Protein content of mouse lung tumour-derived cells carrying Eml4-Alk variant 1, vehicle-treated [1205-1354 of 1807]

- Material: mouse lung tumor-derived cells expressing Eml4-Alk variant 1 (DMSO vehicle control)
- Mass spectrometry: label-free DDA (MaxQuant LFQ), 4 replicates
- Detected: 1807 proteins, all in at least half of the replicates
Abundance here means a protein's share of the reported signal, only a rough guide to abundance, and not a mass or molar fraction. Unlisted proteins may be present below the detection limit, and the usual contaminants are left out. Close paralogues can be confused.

| rank | gene | accession | description | share (ppm) | found in |
| --- | --- | --- | --- | --- | --- |
| 1205 | Nudcd1 | Q6PIP5 | NudC domain-containing protein 1 | 53 | 2/4 |
| 1206 | Otud4 | B2RRE7 | OTU domain-containing protein 4 | 53 | 4/4 |
| 1207 | Agfg1 | Q8K2K6 | Arf-GAP domain and FG repeat-containing protein 1 | 53 | 3/4 |
| 1208 | Serpinb6b | O08804 | NK13 | 53 | 2/4 |
| 1209 | Hnrnpul1 | Q8VDM6 | Heterogeneous nuclear ribonucleoprotein U-like protein 1 | 53 | 3/4 |
| 1210 | Cpsf6 | Q6NVF9 | Cleavage and polyadenylation specificity factor subunit 6 | 52 | 3/4 |
| 1211 | Ppp1r12a | Q9DBR7 | Protein phosphatase 1 regulatory subunit 12A | 52 | 4/4 |
| 1212 | Tbl1x | Q9QXE7 | F-box-like/WD repeat-containing protein TBL1X | 52 | 3/4 |
| 1213 | Kpna3 | O35344 | Importin subunit alpha-4 | 52 | 3/4 |
| 1214 | Clptm1 | Q8VBZ3 | Putative lipid scramblase CLPTM1 | 51 | 3/4 |
| 1215 | Uggt1 | Q6P5E4 | UDP-glucose:glycoprotein glucosyltransferase 1 | 51 | 3/4 |
| 1216 | Rfc5 | Q9D0F6 | Replication factor C subunit 5 | 51 | 3/4 |
| 1217 | Ndufv3 | Q3U422 | NADH:ubiquinone oxidoreductase core subunit V3 | 51 | 3/4 |
| 1218 | Letm1 | Q9Z2I0 | Mitochondrial proton/calcium exchanger protein | 51 | 3/4 |
| 1219 | Adi1 | Q99JT9 | Acireductone dioxygenase | 51 | 4/4 |
| 1220 | Zpr1 | Q62384 | Zinc finger protein ZPR1 | 51 | 4/4 |
| 1221 | Lrrc47 | Q505F5 | Leucine-rich repeat-containing protein 47 | 50 | 3/4 |
| 1222 | Akap8 | Q9DBR0 | A-kinase anchor protein 8 | 50 | 4/4 |
| 1223 | Tyms | P07607 | Thymidylate synthase | 50 | 4/4 |
| 1224 | Ccar2 | Q8VDP4 | Cell cycle and apoptosis regulator protein 2 | 50 | 4/4 |
| 1225 | Ncoa5 | Q91W39 | Nuclear receptor coactivator 5 | 50 | 4/4 |
| 1226 | Slc39a10 | Q6P5F6 | Zinc transporter ZIP10 | 50 | 2/4 |
| 1227 | Metap1 | Q8BP48 | Methionine aminopeptidase 1 | 50 | 3/4 |
| 1228 | Gpd1l | Q3ULJ0 | Glycerol-3-phosphate dehydrogenase 1-like protein | 50 | 3/4 |
| 1229 | Cnot1 | Q6ZQ08 | CCR4-NOT transcription complex subunit 1 | 50 | 4/4 |
| 1230 | Slc25a10 | Q9QZD8 | Mitochondrial dicarboxylate carrier | 49 | 4/4 |
| 1231 | Map2k4 | P47809 | Dual specificity mitogen-activated protein kinase kinase 4 | 49 | 3/4 |
| 1232 | Tbc1d15 | Q9CXF4 | TBC1 domain family member 15 | 49 | 3/4 |
| 1233 | Slc39a7 | Q31125 | Zinc transporter SLC39A7 | 49 | 4/4 |
| 1234 | Arfgap2 | Q99K28 | ADP-ribosylation factor GTPase-activating protein 2 | 49 | 4/4 |
| 1235 | Pgm2 | Q7TSV4 | Phosphopentomutase | 49 | 4/4 |
| 1236 | Nhsl3 | A2A7S8 | NHS-like protein 3 | 49 | 4/4 |
| 1237 | Eci1 | P42125 | Enoyl-CoA delta isomerase 1, mitochondrial | 49 | 4/4 |
| 1238 | Nudt5 | Q9JKX6 | ADP-sugar pyrophosphatase | 49 | 4/4 |
| 1239 | Clpx | Q9JHS4 | ATP-dependent clpX-like chaperone, mitochondrial | 49 | 3/4 |
| 1240 | Ubxn1 | Q922Y1 | UBX domain-containing protein 1 | 49 | 3/4 |
| 1241 | Stard10 | Q9JMD3 | START domain-containing protein 10 | 49 | 4/4 |
| 1242 | Ppp2r5d | Q91V89 | Serine/threonine-protein phosphatase 2A 56 kDa regulatory subunit | 48 | 3/4 |
| 1243 | Ncln | Q8VCM8 | BOS complex subunit NCLN | 48 | 4/4 |
| 1244 | Ppp5c | Q60676 | Serine/threonine-protein phosphatase 5 | 48 | 4/4 |
| 1245 | Hmga1 | P17095 | High mobility group protein HMG-I/HMG-Y | 48 | 4/4 |
| 1246 | Ncbp1 | Q3UYV9 | Nuclear cap-binding protein subunit 1 | 48 | 3/4 |
| 1247 | Tor1aip1 | Q921T2 | Torsin-1A-interacting protein 1 | 48 | 4/4 |
| 1248 | Pds5a | Q6A026 | Sister chromatid cohesion protein PDS5 homolog A | 48 | 3/4 |
| 1249 | Uchl3 | Q9JKB1 | Ubiquitin carboxyl-terminal hydrolase isozyme L3 | 48 | 3/4 |
| 1250 | Kif2a | P28740 | Kinesin-like protein KIF2A | 48 | 3/4 |
| 1251 | Nxf1 | Q99JX7 | Nuclear RNA export factor 1 | 48 | 4/4 |
| 1252 | Flot1 | O08917 | Flotillin-1 | 48 | 4/4 |
| 1253 | Utp6 | Q8VCY6 | U3 small nucleolar RNA-associated protein 6 homolog | 48 | 4/4 |
| 1254 | Rbm17 | Q8JZX4 | Splicing factor 45 | 48 | 3/4 |
| 1255 | Rpf2 | Q9JJ80 | Ribosome production factor 2 homolog | 48 | 3/4 |
| 1256 | Nol6 | Q8R5K4 | Nucleolar protein 6 | 48 | 3/4 |
| 1257 | Srp72 | F8VQC1 | Signal recognition particle subunit SRP72 | 48 | 4/4 |
| 1258 | Lnpk | Q7TQ95 | Endoplasmic reticulum junction formation protein lunapark | 48 | 3/4 |
| 1259 | Nup107 | Q8BH74 | Nuclear pore complex protein Nup107 | 47 | 3/4 |
| 1260 | Aldh7a1 | Q9DBF1 | Alpha-aminoadipic semialdehyde dehydrogenase | 47 | 3/4 |
| 1261 | Psmb7 | P70195 | Proteasome subunit beta type-7 | 47 | 2/4 |
| 1262 | Tmx3 | Q8BXZ1 | Protein disulfide-isomerase TMX3 | 47 | 2/4 |
| 1263 | Ap1m1 | P35585 | AP-1 complex subunit mu-1 | 47 | 4/4 |
| 1264 | Glg1 | Q61543 | Golgi apparatus protein 1 | 47 | 3/4 |
| 1265 | Zyx | Q62523 | Zyxin | 47 | 3/4 |
| 1266 | Inf2 | Q0GNC1 | Inverted formin-2 | 47 | 4/4 |
| 1267 | Itpa | Q9D892 | Inosine triphosphate pyrophosphatase | 47 | 3/4 |
| 1268 | Utp4 | Q8R2N2 | U3 small nucleolar RNA-associated protein 4 homolog | 47 | 3/4 |
| 1269 | Dcaf13 | Q6PAC3 | DDB1- and CUL4-associated factor 13 | 47 | 3/4 |
| 1270 | Cox5a | P12787 | Cytochrome c oxidase subunit 5A, mitochondrial | 47 | 3/4 |
| 1271 | Eif4e | P63073 | Eukaryotic translation initiation factor 4E | 47 | 2/4 |
| 1272 | Prkacb | P68181 | cAMP-dependent protein kinase catalytic subunit beta | 46 | 3/4 |
| 1273 | Cxadr | P97792 | Coxsackievirus and adenovirus receptor homolog | 46 | 3/4 |
| 1274 | Msto1 | Q2YDW2 | Protein misato homolog 1 | 46 | 4/4 |
| 1275 | Mri1 | Q9CQT1 | Methylthioribose-1-phosphate isomerase | 46 | 3/4 |
| 1276 | Farp1 | F8VPU2 | FERM, ARHGEF and pleckstrin domain-containing protein 1 | 46 | 3/4 |
| 1277 | Arpc3 | Q9JM76 | Actin-related protein 2/3 complex subunit 3 | 46 | 4/4 |
| 1278 | Atp5mf | P56135 | ATP synthase F(0) complex subunit f, mitochondrial | 46 | 3/4 |
| 1279 | Cdh2 | P15116 | Cadherin-2 | 46 | 2/4 |
| 1280 | Csnk1a1 | Q8BK63 | Casein kinase I isoform alpha | 46 | 3/4 |
| 1281 | Ppp6r1 | Q7TSI3 | Serine/threonine-protein phosphatase 6 regulatory subunit 1 | 46 | 4/4 |
| 1282 | Erp29 | P57759 | Endoplasmic reticulum resident protein 29 | 46 | 3/4 |
| 1283 | Wdr36 | Q3TA68 | WD repeat domain 36 | 46 | 4/4 |
| 1284 | Gpc1 | Q9QZF2 | Glypican-1 | 45 | 3/4 |
| 1285 | Atp5pd | Q9DCX2 | ATP synthase peripheral stalk subunit d, mitochondrial | 45 | 3/4 |
| 1286 | Ctnnbl1 | Q9CWL8 | Beta-catenin-like protein 1 | 45 | 4/4 |
| 1287 | Hp1bp3 | Q3TEA8 | Heterochromatin protein 1-binding protein 3 | 45 | 3/4 |
| 1288 | Psmg1 | Q9JK23 | Proteasome assembly chaperone 1 | 45 | 4/4 |
| 1289 | Eif2b5 | Q8CHW4 | Translation initiation factor eIF2B subunit epsilon | 45 | 4/4 |
| 1290 | Srpk1 | O70551 | SRSF protein kinase 1 | 45 | 3/4 |
| 1291 | Xrcc6 | P23475 | X-ray repair cross-complementing protein 6 | 45 | 4/4 |
| 1292 | Mrps22 | Q9CXW2 | Small ribosomal subunit protein mS22 | 45 | 3/4 |
| 1293 | Nudcd3 | Q8R1N4 | NudC domain-containing protein 3 | 45 | 3/4 |
| 1294 | Scaf11 | E9PZM7 | SR-related CTD-associated factor 11 | 44 | 4/4 |
| 1295 | Ndufs3 | Q9DCT2 | NADH dehydrogenase [ubiquinone] iron-sulfur protein 3, mitochondrial | 44 | 4/4 |
| 1296 | Pak1ip1 | Q9DCE5 | p21-activated protein kinase-interacting protein 1 | 44 | 4/4 |
| 1297 | Ugt1a6 | Q64435 | UDP-glucuronosyltransferase 1A6 | 44 | 3/4 |
| 1298 | Ergic1 | Q9DC16 | Endoplasmic reticulum-Golgi intermediate compartment protein 1 | 44 | 2/4 |
| 1299 | Atp1b1 | P14094 | Sodium/potassium-transporting ATPase subunit beta-1 | 44 | 3/4 |
| 1300 | Cpsf7 | Q8BTV2 | Cleavage and polyadenylation specificity factor subunit 7 | 44 | 4/4 |
| 1301 | Ppp1cc | P63087 | Serine/threonine-protein phosphatase PP1-gamma catalytic subunit | 44 | 3/4 |
| 1302 | Npepl1 | Q6NSR8 | Probable aminopeptidase NPEPL1 | 44 | 4/4 |
| 1303 | Utp14a | Q640M1 | U3 small nucleolar RNA-associated protein 14 homolog A | 44 | 3/4 |
| 1304 | Fhl3 | Q9R059 | Four and a half LIM domains protein 3 | 44 | 4/4 |
| 1305 | Ddx20 | Q9JJY4 | Probable ATP-dependent RNA helicase DDX20 | 44 | 3/4 |
| 1306 | Sec61a1/Sec61a2 | P61620 | Protein transport protein Sec61 subunit alpha isoform 1 | 44 | 3/4 |
| 1307 | Rnmt | Q9D0L8 | mRNA cap guanine-N(7) methyltransferase | 43 | 3/4 |
| 1308 | Cbfb | Q08024 | Core-binding factor subunit beta | 43 | 3/4 |
| 1309 | Lsm3 | P62311 | U6 snRNA-associated Sm-like protein LSm3 | 43 | 3/4 |
| 1310 | Selenbp2/Selenbp1 | Q63836 | Selenium-binding protein 2 | 43 | 3/4 |
| 1311 | Vps4b | P46467 | Vacuolar protein sorting-associated protein 4B | 43 | 3/4 |
| 1312 | Rras | P10833 | Ras-related protein R-Ras | 43 | 3/4 |
| 1313 | Ptcd3 | Q14C51 | Small ribosomal subunit protein mS39 | 43 | 3/4 |
| 1314 | Prkca | P20444 | Protein kinase C alpha type | 43 | 3/4 |
| 1315 | Myh10 | Q61879 | Myosin-10 | 43 | 2/4 |
| 1316 | Heatr3 | Q8BQM4 | HEAT repeat-containing protein 3 | 43 | 3/4 |
| 1317 | Stat3 | P42227 | Signal transducer and activator of transcription 3 | 43 | 3/4 |
| 1318 | Gapvd1 | Q6PAR5 | GTPase-activating protein and VPS9 domain-containing protein 1 | 43 | 3/4 |
| 1319 | Slc25a13 | Q9QXX4 | Electrogenic aspartate/glutamate antiporter SLC25A13, mitochondrial | 43 | 3/4 |
| 1320 | Atrx | Q61687 | Transcriptional regulator ATRX | 43 | 4/4 |
| 1321 | Rpap3 | Q9D706 | RNA polymerase II-associated protein 3 | 43 | 2/4 |
| 1322 | Ube2r2 | Q6ZWZ2 | Ubiquitin-conjugating enzyme E2 R2 | 43 | 3/4 |
| 1323 | Snrpd2 | P62317 | Small nuclear ribonucleoprotein Sm D2 | 43 | 2/4 |
| 1324 | Pnpt1 | Q8K1R3 | Polyribonucleotide nucleotidyltransferase 1, mitochondrial | 43 | 4/4 |
| 1325 | Snrpa1 | P57784 | U2 small nuclear ribonucleoprotein A' | 42 | 4/4 |
| 1326 | Usp47 | Q8BY87 | Ubiquitin carboxyl-terminal hydrolase 47 | 42 | 4/4 |
| 1327 | Rap1gds1 | E9Q912 | Rap1 GTPase-GDP dissociation stimulator 1 | 42 | 3/4 |
| 1328 | Exosc7 | Q9D0M0 | Exosome complex exonuclease RRP42 | 42 | 4/4 |
| 1329 | Ppa2 | Q91VM9 | Inorganic pyrophosphatase 2, mitochondrial | 42 | 3/4 |
| 1330 | Gpatch4 | Q3TFK5 | G patch domain-containing protein 4 | 42 | 3/4 |
| 1331 | Rab10 | P61027 | Ras-related protein Rab-10 | 42 | 2/4 |
| 1332 | Sfxn1 | Q99JR1 | Sideroflexin-1 | 42 | 4/4 |
| 1333 | Dlg1 | Q811D0 | Disks large homolog 1 | 41 | 3/4 |
| 1334 | Mprip | P97434 | Myosin phosphatase Rho-interacting protein | 41 | 3/4 |
| 1335 | Nup43 | P59235 | Nucleoporin Nup43 | 41 | 4/4 |
| 1336 | Rbm28 | Q8CGC6 | RNA-binding protein 28 | 41 | 3/4 |
| 1337 | Ythdf2 | Q91YT7 | YTH domain-containing family protein 2 | 41 | 4/4 |
| 1338 | Cebpz | P53569 | CCAAT/enhancer-binding protein zeta | 41 | 3/4 |
| 1339 | Map1s | Q8C052 | Microtubule-associated protein 1S | 41 | 3/4 |
| 1340 | Ripk3 | Q9QZL0 | Receptor-interacting serine/threonine-protein kinase 3 | 41 | 2/4 |
| 1341 | Abi1 | Q8CBW3 | Abl interactor 1 | 41 | 3/4 |
| 1342 | Gnaq | P21279 | Guanine nucleotide-binding protein G(q) subunit alpha | 41 | 3/4 |
| 1343 | Srsf4 | Q8VE97 | Serine/arginine-rich splicing factor 4 | 40 | 4/4 |
| 1344 | Hirip3 | Q8BLH7 | HIRA-interacting protein 3 | 40 | 4/4 |
| 1345 | Lamp1 | P11438 | Lysosome-associated membrane glycoprotein 1 | 40 | 2/4 |
| 1346 | Wdr3 | Q8BHB4 | WD repeat-containing protein 3 | 40 | 3/4 |
| 1347 | Plcb3 | P51432 | 1-phosphatidylinositol 4,5-bisphosphate phosphodiesterase beta-3 | 40 | 4/4 |
| 1348 | Pafah1b3 | Q61205 | Platelet-activating factor acetylhydrolase IB subunit alpha1 | 40 | 3/4 |
| 1349 | Kif4 | P33174 | Chromosome-associated kinesin KIF4 | 40 | 3/4 |
| 1350 | Sec24b | Q80ZX0 | SEC24 homolog B, COPII coat complex component | 40 | 3/4 |
| 1351 | Dnajc10 | Q9DC23 | DnaJ homolog subfamily C member 10 | 40 | 3/4 |
| 1352 | Spats2 | Q8K1N4 | Spermatogenesis-associated serine-rich protein 2 | 40 | 3/4 |
| 1353 | Sgpl1 | Q8R0X7 | Sphingosine-1-phosphate lyase 1 | 40 | 3/4 |
| 1354 | Usp10 | P52479 | Ubiquitin carboxyl-terminal hydrolase 10 | 40 | 4/4 |